**TLR5 (Toll-like receptor 5) in Homo sapiens**

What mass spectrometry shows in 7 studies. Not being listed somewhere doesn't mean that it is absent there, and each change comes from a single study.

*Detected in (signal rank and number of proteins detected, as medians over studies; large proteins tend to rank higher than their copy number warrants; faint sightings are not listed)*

  peripheral blood leukemia cells [no. 2600 of 5600 (1 study)]
  peripheral blood leukocytes [no. 2800 of 4100 (1 study)]
  monocyte-derived macrophages [no. 3800 of 5700 (1 study)]

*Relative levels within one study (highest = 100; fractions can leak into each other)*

  HCC70 cells 100, HCC1569 cells 94, SK-BR-3 cells 68, HCC1937 cells 65, down to BT-549 cells 51

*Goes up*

  extracellular vesicles isolated from human amniotic fluid | term vs second trimester gestation | 2.2x (n=6)
  human induced pluripotent stem cells 201B7 vs human dermal fibroblasts HDF1388 in culture | iPSC 201B7 vs parental dermal fibroblasts | 6.7x (n=3)

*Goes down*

  surface proteins of human monocyte-derived macrophages differentiated in culture from CD14+ blood monocytes | interferon gamma (M1 polarisation) vs M-CSF-only control | 3.1x (n=2)